Title: Mus musculus Ano8 – Anoctamin-8

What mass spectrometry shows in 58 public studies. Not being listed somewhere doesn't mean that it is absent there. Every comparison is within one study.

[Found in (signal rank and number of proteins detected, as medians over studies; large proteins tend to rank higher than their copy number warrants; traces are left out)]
cortex; rank 2100 of 6700 (1 study)
thalamus; rank 3200 of 8800 (1 study)
muscle stem cells; rank 2800 of 6900 (1 study)
primary neurons; rank 3400 of 9200 (1 study)
spinal cord; rank 2700 of 5300 (2 studies, 1800 to 3700)
cerebral cortex; rank 3600 of 7600 (2 studies, 3400 to 3700)
dorsal root ganglion; rank 3700 of 7900 (3 studies, 3600 to 5300)
cortical neurons; rank 3700 of 7700 (2 studies, 2900 to 4500)
cerebellum; rank 3500 of 6700 (4 studies, 3300 to 4000)
activated CD4+ T cells; rank 2900 of 4400 (1 study)
retina; rank 3400 of 5900 (2 studies, 2900 to 3800)
prefrontal cortex; rank 3600 of 6200 (3 studies, 3300 to 4200)
brain; rank 4000 of 6900 (16 studies, middle half 3600 to 4600)
midbrain; rank 3400 of 5100 (1 study)
hypothalamus; rank 4200 of 6700 (2 studies, 3400 to 4900)
striatum; rank 4600 of 8300 (2 studies, 4000 to 5300)
liver; rank 6000 of 11000 (1 study)
embryonic fibroblasts; rank 5500 of 8900 (2 studies, 5200 to 5900)
spinal cord stem cell cultures; rank 5200 of 7700 (1 study)
kidney glomerulus; rank 5500 of 8800 (1 study)
kidney; rank 6100 of 11000 (1 study)
hippocampal neurons; rank 5300 of 8000 (1 study)
fibroblasts; rank 5500 of 7900 (1 study)
MIN6 cells; rank 5700 of 8300 (1 study)

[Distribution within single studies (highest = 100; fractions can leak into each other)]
brain 100, liver 41, kidney 38
cerebellum 100, tectum 65, striatum 45, frontal cortex 44, down to hippocampus 28

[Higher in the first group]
Compound 27 Elovl1 inhibitor (7 days) vs vehicle — membrane fraction of bone marrow cells from INR leukemic mice co-cultured with bone marrow endothelial cells — 1.7× (n=3)
4 weeks vs 1 week of age — brain of C57BL/6J mice — 1.6× (n=9)
CYLD-deficient vs wild-type, day 3 of reprogramming — mouse embryonic fibroblasts and early iPSC colonies during reprogramming with Yamanaka factors — quantified only in KO day 3 (n=3)
osmotic stress (sucrose 450 mosm/L, 24 h) vs control medium, both mock transfected — mouse embryonic fibroblast (MEF) cells — 5.8× (n=5)

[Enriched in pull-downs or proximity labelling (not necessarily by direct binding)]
Nb381-DBF (GRID2-targeted) vs MBF-COOH photosensitizer — biotin-labeled proteins enriched from mouse cerebellum after in vivo photo-proximity labeling with labeling reagent 2 — 2.3× (n=2)
Advillin-Cre TurboID vs Cre-negative control, both given biotin water — streptavidin pull-downs from L3-L5 dorsal root ganglia of adult mice fed biotin water — quantified only in TurboID neurons (n=8)
PSD-targeted TurboID vs no TurboID — streptavidin pull-downs from somatosensory cortex of Sim1-Cre mice (layer 5 PT neurons) — quantified only in Sim1 PSD (n=2)

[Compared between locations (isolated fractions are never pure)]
brain capillary fraction vs whole brain lysate — Mus musculus — 2.2× lower (n=4)
cerebellum vs frontal cortex — Mus musculus — 2.2× higher (n=8)
kidney vs brain — Mus musculus — 2.7× lower (n=2)
liver vs brain — Mus musculus — 2.5× lower (n=2)

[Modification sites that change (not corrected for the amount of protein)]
S1009 phosphorylation (Q6PB70): dexamethasone vs untreated, both unstimulated — mouse 3T3-L1 adipocytes differentiated in culture — 5.7× lower (n=4)
S637 phosphorylation (Q6PB70): insulin (100 nM, 10 min) vs no insulin, in control cells — mouse 3T3-L1 adipocytes differentiated in culture — 2.7× higher (n=6)
S637 phosphorylation (Q6PB70): insulin (100 nM, 10 min) vs no insulin, in MPQ-treated cells — mouse 3T3-L1 adipocytes differentiated in culture — 3.6× higher (n=4)
S637 phosphorylation (Q6PB70): insulin (100 nM, 10 min) vs no insulin, in antimycin A-treated cells — mouse 3T3-L1 adipocytes differentiated in culture — 2.2× higher (n=4)
S637 phosphorylation (Q6PB70): chronic insulin vs untreated, both insulin-stimulated — mouse 3T3-L1 adipocytes differentiated in culture — 2.8× lower (n=4)
S637 phosphorylation (Q6PB70): dexamethasone vs untreated, both insulin-stimulated — mouse 3T3-L1 adipocytes differentiated in culture — 2× lower (n=4)
S637 phosphorylation (Q6PB70): HBSS starvation (1 h) vs fed DMEM, in ULK1-re-expressing cells — ULK1/ULK2 double knockout mouse embryonic fibroblasts — 1.6× lower (n=5)
S637 phosphorylation (Q6PB70): Fgfr2 lacking exon 18 overexpression vs GFP — mouse NMuMG mammary epithelial cells stably expressing the indicated construct — 1.5× higher (n=4)
S637 phosphorylation (Q6PB70): Fgfr2 lacking exon 18 vs full-length Fgfr2 — mouse NMuMG mammary epithelial cells stably expressing the indicated construct — 1.6× higher (n=4)
S665 phosphorylation (Q6PB70): insulin (100 nM, 10 min) vs no insulin, in control cells — mouse 3T3-L1 adipocytes differentiated in culture — 4.1× higher (n=6)
S665 phosphorylation (Q6PB70): insulin (100 nM, 10 min) vs no insulin, in MPQ-treated cells — mouse 3T3-L1 adipocytes differentiated in culture — 12× higher (n=4)
S665 phosphorylation (Q6PB70): chronic insulin vs untreated, both insulin-stimulated — mouse 3T3-L1 adipocytes differentiated in culture — 3.1× lower (n=4)
S665 phosphorylation (Q6PB70): dexamethasone vs untreated, both insulin-stimulated — mouse 3T3-L1 adipocytes differentiated in culture — 2× lower (n=4)
S665 phosphorylation (Q6PB70): antimycin A vs untreated, both insulin-stimulated — mouse 3T3-L1 adipocytes differentiated in culture — 1.5× lower (n=4)
Y311 phosphotyrosine (Q6PB70): Fgfr2 lacking exon 18 vs full-length Fgfr2 — mouse NMuMG mammary epithelial cells stably expressing the indicated construct — 1.6× lower (n=3)